Guanylate-binding protein 2 (gbp2), Danio rerio [E9QF26]

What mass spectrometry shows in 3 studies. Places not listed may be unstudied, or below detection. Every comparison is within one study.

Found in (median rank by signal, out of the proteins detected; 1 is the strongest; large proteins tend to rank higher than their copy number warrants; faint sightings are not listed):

• liver	no. 2500 of 5200 (1 study)
• PAC2 cells	no. 3000 of 6400 (1 study)
• atrium	no. 3200 of 5300 (1 study)
• ventricle	no. 3300 of 5000 (1 study)

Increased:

• zebrafish PAC2 embryonic cell line cultured cells | day 14 (stationary phase) vs day 8 (exponential phase) | 1.5× (n=4)